MET – MET proto-oncogene, receptor tyrosine kinase in Chlorocebus sabaeus

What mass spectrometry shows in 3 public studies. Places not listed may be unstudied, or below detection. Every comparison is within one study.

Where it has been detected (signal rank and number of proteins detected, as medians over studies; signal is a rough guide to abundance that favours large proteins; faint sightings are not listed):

COS-7 cells  no. 2800 of 7900 (1 study)
Vero E6 cells (Chlorocebus sabaeus with Severe acute respiratory syndrome coronavirus 2)  no. 2300 of 4300 (1 study)
Vero E6 cells  no. 3600 of 6100 (1 study)

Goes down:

Vero E6 African green monkey kidney cells; SARS-CoV-2 infection (24 h) vs mock: 1.9x (n=3)